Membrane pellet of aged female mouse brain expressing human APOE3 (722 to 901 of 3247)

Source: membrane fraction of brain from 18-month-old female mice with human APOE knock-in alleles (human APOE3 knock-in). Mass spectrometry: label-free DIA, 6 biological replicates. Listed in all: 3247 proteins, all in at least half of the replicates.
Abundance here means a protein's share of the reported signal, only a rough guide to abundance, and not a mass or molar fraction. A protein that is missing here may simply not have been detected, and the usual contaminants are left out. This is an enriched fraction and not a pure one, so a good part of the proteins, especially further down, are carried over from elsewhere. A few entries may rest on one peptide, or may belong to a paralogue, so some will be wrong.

* Fkbp1a, Peptidyl-prolyl cis-trans isomerase FKBP1A [0.02%, usual location: cytoplasm and cytosol]
* Hibadh, 3-hydroxyisobutyrate dehydrogenase, mitochondrial [0.02%, usual location: mitochondrion]
* Srsf7, Serine/arginine-rich splicing factor 7 [0.02%, usual location: nucleus and cytoplasm]
* Prkacb, cAMP-dependent protein kinase catalytic subunit beta [0.02%, usual location: cytoplasm and cell membrane]
* Hint1, Adenosine 5'-monophosphoramidase HINT1 [0.02%, usual location: cytoplasm and nucleus]
* Ddx3x, ATP-dependent RNA helicase DDX3X [0.02%, usual location: cell membrane and nucleus]
* Vcan, Versican core protein [0.02%, usual location: secreted and extracellular space]
* Jup, Junction plakoglobin [0.02%, usual location: cell junction and adherens junction]
* Ctnnb1, Catenin beta-1 [0.02%, usual location: cytoplasm and nucleus]
* Elavl1, ELAV-like protein 1 [0.02%, usual location: cytoplasm and nucleus]
* Gnat2, Guanine nucleotide-binding protein G(t) subunit alpha-2 [0.02%, usual location: cell projection and cilium]
* Cox6c, Cytochrome c oxidase subunit 6C [0.02%, usual location: mitochondrion]
* Ywhab, 14-3-3 protein beta/alpha [0.019%, usual location: cytoplasm and melanosome]
* Ppib, Peptidyl-prolyl cis-trans isomerase B [0.019%, usual location: endoplasmic reticulum and melanosome]
* Mtcl3, Microtubule cross-linking factor 3 [0.019%, usual location: membrane]
* Rab18, Ras-related protein Rab-18 [0.019%, usual location: endoplasmic reticulum and Golgi]
* Snap23, Synaptosomal-associated protein 23 [0.019%, usual location: cell membrane and synapse]
* Pde10a, cAMP and cAMP-inhibited cGMP 3',5'-cyclic phosphodiesterase 10A [0.019%, usual location: cytoplasm and cytosol]
* Maob, Amine oxidase [flavin-containing] B [0.019%, usual location: mitochondrion]
* Camkv, CaM kinase-like vesicle-associated protein [0.019%, usual location: cell membrane and cytoplasmic vesicle membrane]
* Rdx, Radixin [0.019%, usual location: cell membrane and cytoplasm]
* Ppp2r5e, Serine/threonine-protein phosphatase 2A 56 kDa regulatory subunit epsilon isoform [0.019%, usual location: cytoplasm]
* C1qa, Complement C1q subcomponent subunit A [0.019%, usual location: secreted and cell surface]
* Caskin1, Caskin-1 [0.019%, usual location: cytoplasm]
* Nptx1, Neuronal pentraxin-1 [0.019%, usual location: secreted and cytoplasmic vesicle]
* Psmb2, Proteasome subunit beta type-2 [0.019%, usual location: cytoplasm and nucleus]
* Eef1g, Elongation factor 1-gamma [0.019%]
* Dnajc6, Auxilin [0.019%, usual location: cytoplasmic vesicle and clathrin-coated vesicle]
* Rab5a, Ras-related protein Rab-5A [0.019%, usual location: cell membrane and early endosome membrane]
* Farp1, FERM, ARHGEF and pleckstrin domain-containing protein 1 [0.019%, usual location: cell membrane and synapse]
* Pdk2, [Pyruvate dehydrogenase (acetyl-transferring)] kinase isozyme 2, mitochondrial [0.019%, usual location: mitochondrion]
* Mecp2, Methyl-CpG-binding protein 2 [0.019%, usual location: nucleus]
* Afg3l2, Mitochondrial inner membrane m-AAA protease component AFG3L2 [0.019%, usual location: mitochondrion]
* Rap2c, Ras-related protein Rap-2c [0.019%, usual location: cytoplasm and recycling endosome membrane]
* Ywhah, 14-3-3 protein eta [0.019%, usual location: cytoplasm]
* Acot13, Acyl-coenzyme A thioesterase 13 [0.019%, usual location: cytoplasm and cytosol]
* Gda, Guanine deaminase [0.019%]
* Dlg1, Disks large homolog 1 [0.019%, usual location: cell membrane and basolateral cell membrane]
* Rhoa, Transforming protein RhoA [0.019%, usual location: cell membrane and cytoplasm]
* Coro1c, Coronin-1C [0.019%, usual location: cell membrane and cell projection]
* Slc25a51, Mitochondrial nicotinamide adenine dinucleotide transporter SLC25A51 [0.019%, usual location: mitochondrion]
* Ganab, Neutral alpha-glucosidase AB [0.019%, usual location: endoplasmic reticulum and Golgi]
* Grhpr, Glyoxylate reductase/hydroxypyruvate reductase [0.019%]
* Slc25a1, Tricarboxylate transport protein, mitochondrial [0.019%, usual location: mitochondrion]
* Tmem126a, Transmembrane protein 126A [0.019%, usual location: mitochondrion]
* Tmx2, Thioredoxin-related transmembrane protein 2 [0.019%, usual location: endoplasmic reticulum and mitochondrion]
* Acadl, Long-chain specific acyl-CoA dehydrogenase, mitochondrial [0.019%, usual location: mitochondrion]
* Vps35, Vacuolar protein sorting-associated protein 35 [0.019%, usual location: cytoplasm and membrane]
* Epb41l2, Band 4.1-like protein 2 [0.019%, usual location: cytoplasm and cytoskeleton]
* Ppfia3, Liprin-alpha-3 [0.019%, usual location: cytoplasm and cytoplasmic vesicle]
* Lasp1, LIM and SH3 domain protein 1 [0.019%, usual location: cytoplasm and cell cortex]
* Atp5mj, ATP synthase F(0) complex subunit j, mitochondrial [0.019%, usual location: mitochondrion]
* Myo18a, Unconventional myosin-XVIIIa [0.019%, usual location: Golgi and cytoplasm]
* Hspa1a, Heat shock 70 kDa protein 1A [0.019%, usual location: cytoplasm and nucleus]
* Arf6, ADP-ribosylation factor 6 [0.018%, usual location: cytoplasm and cytosol]
* Dhx9, ATP-dependent RNA helicase A [0.018%, usual location: nucleus and nucleoplasm]
* Macroh2a2, Core histone macro-H2A.2 [0.018%, usual location: nucleus and chromosome]
* Dnajc5, DnaJ homolog subfamily C member 5 [0.018%, usual location: cytoplasm and cytosol]
* Nckipsd, NCK-interacting protein with SH3 domain [0.018%, usual location: nucleus]
* Hnrnpul2, Heterogeneous nuclear ribonucleoprotein U-like protein 2 [0.018%, usual location: nucleus]
* Ralb, Ras-related protein Ral-B [0.018%, usual location: cell membrane and midbody]
* Map4, Microtubule-associated protein 4 [0.018%, usual location: cytoplasm and cytoskeleton]
* Ttc7b, Tetratricopeptide repeat protein 7B [0.018%, usual location: cytoplasm and cytosol]
* Pacsin1, Protein kinase C and casein kinase substrate in neurons protein 1 [0.018%, usual location: cytoplasm and cell projection]
* Rpl11, Large ribosomal subunit protein uL5 [0.018%, usual location: nucleus and nucleolus]
* Prrt3, Proline-rich transmembrane protein 3 [0.018%, usual location: membrane]
* Lingo1, Leucine-rich repeat and immunoglobulin-like domain-containing nogo receptor-interacting protein 1 [0.018%, usual location: cell membrane]
* Sars1, Serine--tRNA ligase, cytoplasmic [0.018%, usual location: cytoplasm and nucleus]
* Camk2d, Calcium/calmodulin-dependent protein kinase type II subunit delta [0.018%, usual location: cell membrane and sarcolemma]
* Ilf2, Interleukin enhancer-binding factor 2 [0.018%, usual location: nucleus and nucleolus]
* Sgip1, SH3-containing GRB2-like protein 3-interacting protein 1 [0.018%, usual location: membrane and clathrin-coated pit]
* Gdi2, Rab GDP dissociation inhibitor beta [0.018%, usual location: cytoplasm and membrane]
* Wdr7, WD repeat-containing protein 7 [0.018%]
* Ctbp1, C-terminal-binding protein 1 [0.018%, usual location: cytoplasm and nucleus]
* Ube2v1, Ubiquitin-conjugating enzyme E2 variant 1 [0.018%, seen in 3 of 6, usual location: nucleus]
* Phf24, PHD finger protein 24 [0.018%]
* Slc25a23, Mitochondrial adenyl nucleotide antiporter SLC25A23 [0.018%, usual location: mitochondrion]
* Stxbp2, Syntaxin-binding protein 2 [0.018%, seen in 5 of 6]
* Rab6a, Ras-related protein Rab-6A [0.018%, usual location: Golgi and cytoplasmic vesicle]
* Sptb, Spectrin beta chain, erythrocytic [0.018%, usual location: cytoplasm and cytoskeleton]
* Rpl10a, Large ribosomal subunit protein uL1 [0.018%, usual location: cytoplasm]
* Src, Proto-oncogene tyrosine-protein kinase Src [0.018%, usual location: cell membrane and mitochondrion]
* Macf1, Microtubule-actin cross-linking factor 1, isoforms 1/2/3/4 [0.018%, usual location: cytoplasm and cytoskeleton]
* Ftl1, Ferritin light chain 1 [0.018%, usual location: cytoplasm and cytoplasmic vesicle]
* Eif4a3, Eukaryotic initiation factor 4A-III [0.018%, usual location: nucleus and cytoplasm]
* Gpx4, Phospholipid hydroperoxide glutathione peroxidase GPX4 [0.017%, usual location: mitochondrion and cytoplasm]
* Mtfr1l, Mitochondrial fission regulator 1-like [0.017%, usual location: mitochondrion]
* Bcas1, Breast carcinoma-amplified sequence 1 homolog [0.017%, usual location: cytoplasm]
* Gpr158, Metabotropic glycine receptor [0.017%, usual location: cell membrane and postsynaptic cell membrane]
* Rpl7a, Large ribosomal subunit protein eL8 [0.017%, usual location: cytoplasm]
* Msn, Moesin [0.017%, usual location: cell membrane and cytoplasm]
* Wasf3, Actin-binding protein WASF3 [0.017%, usual location: cytoplasm and cytoskeleton]
* Pcbp1, Poly(rC)-binding protein 1 [0.017%, usual location: nucleus and cytoplasm]
* Ncan, Neurocan core protein [0.017%, usual location: secreted]
* Oat, Ornithine aminotransferase, mitochondrial [0.017%, usual location: mitochondrion]
* Pdxk, Pyridoxal kinase [0.017%, usual location: cytoplasm and cytosol]
* Lrpprc, Leucine-rich PPR motif-containing protein, mitochondrial [0.017%, usual location: mitochondrion and nucleus]
* Ddah1, N(G),N(G)-dimethylarginine dimethylaminohydrolase 1 [0.017%]
* Decr1, 2,4-dienoyl-CoA reductase [(3E)-enoyl-CoA-producing], mitochondrial [0.017%, usual location: mitochondrion]
* Hcn2, Potassium/sodium hyperpolarization-activated cyclic nucleotide-gated channel 2 [0.017%, usual location: cell membrane]
* Add3, Gamma-adducin [0.017%, usual location: cytoplasm and cytoskeleton]
* Srsf1, Serine/arginine-rich splicing factor 1 [0.017%, usual location: cytoplasm and nucleus]
* Shank3, SH3 and multiple ankyrin repeat domains protein 3 [0.017%, usual location: cytoplasm and synapse]
* Cct2, T-complex protein 1 subunit beta [0.017%, usual location: cytoplasm]
* Gna14, Guanine nucleotide-binding protein subunit alpha-14 [0.017%]
* Ryr3, Ryanodine receptor 3 [0.017%, seen in 3 of 6, usual location: sarcoplasmic reticulum membrane]
* Slc4a10, Sodium-driven chloride bicarbonate exchanger [0.017%, usual location: basolateral cell membrane and apical cell membrane]
* Padi2, Protein-arginine deiminase type-2 [0.017%, usual location: cytoplasm]
* Rpl31, Large ribosomal subunit protein eL31 [0.017%, usual location: cytoplasm]
* Nherf1, Na(+)/H(+) exchange regulatory cofactor NHE-RF1 [0.017%, usual location: cytoplasm and apical cell membrane]
* Rps9, Small ribosomal subunit protein uS4 [0.017%, usual location: cytoplasm and nucleus]
* Gphn, Gephyrin [0.017%, usual location: postsynaptic cell membrane and cell membrane]
* Gria3, Glutamate receptor 3 [0.017%, usual location: cell membrane and postsynaptic cell membrane]
* Pgls, 6-phosphogluconolactonase [0.017%, usual location: cytoplasm]
* Cct6a, T-complex protein 1 subunit zeta [0.017%, usual location: cytoplasm]
* Dbi, Acyl-CoA-binding protein [0.017%, usual location: endoplasmic reticulum and Golgi]
* Btbd17, BTB/POZ domain-containing protein 17 [0.017%, usual location: secreted]
* Syt7, Synaptotagmin-7 [0.017%, usual location: cell membrane and presynaptic cell membrane]
* Snrpb, Small nuclear ribonucleoprotein-associated protein B [0.017%, usual location: cytoplasm and cytosol]
* Tomm22, Mitochondrial import receptor subunit TOM22 homolog [0.017%, usual location: mitochondrion]
* Uggt1, UDP-glucose:glycoprotein glucosyltransferase 1 [0.017%, usual location: endoplasmic reticulum]
* Lin7a, Protein lin-7 homolog A [0.017%, usual location: cell membrane and basolateral cell membrane]
* Ywhaq, 14-3-3 protein theta [0.017%, usual location: cytoplasm]
* Mtfp1, Mitochondrial fission process protein 1 [0.017%, usual location: mitochondrion]
* Opa3, Optic atrophy 3 protein homolog [0.017%, usual location: mitochondrion]
* Snrpd2, Small nuclear ribonucleoprotein Sm D2 [0.017%, usual location: cytoplasm and cytosol]
* Hdgfl3, Hepatoma-derived growth factor-related protein 3 [0.016%, usual location: nucleus]
* Cox7a2, Cytochrome c oxidase subunit 7A2, mitochondrial [0.016%, usual location: mitochondrion]
* Gprin1, G protein-regulated inducer of neurite outgrowth 1 [0.016%, usual location: cell membrane and cell projection]
* Grk2, Beta-adrenergic receptor kinase 1 [0.016%, usual location: cytoplasm and cell membrane]
* Cct5, T-complex protein 1 subunit epsilon [0.016%, usual location: cytoplasm and cytoskeleton]
* Tom1l2, TOM1-like protein 2 [0.016%]
* Srsf10, Serine/arginine-rich splicing factor 10 [0.016%, usual location: nucleus]
* Rab3d, Ras-related protein Rab-3D [0.016%, seen in 3 of 6, usual location: cell membrane]
* Echs1, Enoyl-CoA hydratase, mitochondrial [0.016%, usual location: mitochondrion]
* Cyb5r1, NADH-cytochrome b5 reductase 1 [0.016%, usual location: membrane]
* Des, Desmin [0.016%, usual location: cytoplasm and myofibril]
* Cct7, T-complex protein 1 subunit eta [0.016%, usual location: cytoplasm]
* Wdr37, WD repeat-containing protein 37 [0.016%, usual location: cytoplasm and nucleus]
* Lancl2, LanC-like protein 2 [0.016%, usual location: nucleus and cytoplasm]
* Calb2, Calretinin [0.016%, usual location: synapse and cell projection]
* Agrn, Agrin [0.016%, usual location: synapse and cell membrane]
* H1-1, Histone H1.1 [0.016%, usual location: nucleus and chromosome]
* Actn2, Alpha-actinin-2 [0.016%, usual location: cytoplasm and myofibril]
* Ndufb3, NADH dehydrogenase [ubiquinone] 1 beta subcomplex subunit 3 [0.016%, usual location: mitochondrion]
* Rgs7, Regulator of G-protein signaling 7 [0.016%, usual location: cytoplasm and cytosol]
* Cadps, Calcium-dependent secretion activator 1 [0.016%, usual location: synapse and cytoplasmic vesicle]
* Anxa2, Annexin A2 [0.016%, usual location: secreted and extracellular space]
* Gpd1, Glycerol-3-phosphate dehydrogenase [NAD(+)], cytoplasmic [0.016%, usual location: cytoplasm]
* Rpl27, Large ribosomal subunit protein eL27 [0.016%, usual location: cytoplasm and cytosol]
* Myh14, Myosin-14 [0.016%]
* Cttn, Src substrate cortactin [0.016%, usual location: cytoplasm and cytoskeleton]
* Sh3glb2, Endophilin-B2 [0.016%, usual location: cytoplasm]
* Fxyd6, FXYD domain-containing ion transport regulator 6 [0.016%, usual location: cell membrane]
* Hsd17b12, Very-long-chain 3-oxoacyl-CoA reductase [0.016%, usual location: endoplasmic reticulum]
* Rab31, Ras-related protein Rab-31 [0.016%, usual location: early endosome and Golgi]
* Gng3, Guanine nucleotide-binding protein G(I)/G(S)/G(O) subunit gamma-3 [0.016%, usual location: cell membrane]
* Ppt1, Palmitoyl-protein thioesterase 1 [0.016%, usual location: lysosome and secreted]
* Ndufa3, NADH dehydrogenase [ubiquinone] 1 alpha subcomplex subunit 3 [0.016%, usual location: mitochondrion]
* Ca14, Carbonic anhydrase 14 [0.016%, usual location: membrane]
* Ctsd, Cathepsin D [0.016%, usual location: lysosome and melanosome]
* Ndel1, Nuclear distribution protein nudE-like 1 [0.016%, usual location: cytoplasm and cytoskeleton]
* Nono, Non-POU domain-containing octamer-binding protein [0.016%, usual location: nucleus and nucleolus]
* Myl4, Myosin light chain 4 [0.016%, seen in 3 of 6]
* Nomo1, BOS complex subunit NOMO1 [0.016%, usual location: endoplasmic reticulum]
* Ppp3cb, Serine/threonine-protein phosphatase 2B catalytic subunit beta isoform [0.016%, usual location: cytoplasm]
* Slc1a6, Excitatory amino acid transporter 4 [0.016%, seen in 5 of 6, usual location: cell membrane]
* Abi2, Abl interactor 2 [0.016%, usual location: cell projection and lamellipodium]
* Timm44, Mitochondrial import inner membrane translocase subunit TIM44 [0.016%, usual location: mitochondrion]
* Hmgcl, Hydroxymethylglutaryl-CoA lyase, mitochondrial [0.016%, usual location: mitochondrion and peroxisome]
* Bsg, Basigin [0.016%, usual location: cell membrane and photoreceptor inner segment]
* Gstm5, Glutathione S-transferase Mu 5 [0.016%, usual location: cytoplasm]
* Ptprd, Receptor-type tyrosine-protein phosphatase delta [0.016%, usual location: membrane]
* Hnrnph1, Heterogeneous nuclear ribonucleoprotein H [0.016%, usual location: nucleus and nucleoplasm]
* Cep170b, Centrosomal protein of 170 kDa protein B [0.016%, usual location: cytoplasm and cytoskeleton]
* Csrp1, Cysteine and glycine-rich protein 1 [0.016%, usual location: nucleus]
* Stmn1, Stathmin [0.016%, usual location: cytoplasm and cytoskeleton]
* Skp1, S-phase kinase-associated protein 1 [0.016%]
* Lamtor1, Ragulator complex protein LAMTOR1 [0.016%, usual location: lysosome and late endosome membrane]
* Sorbs1, Sorbin and SH3 domain-containing protein 1 [0.015%, usual location: cell junction and adherens junction]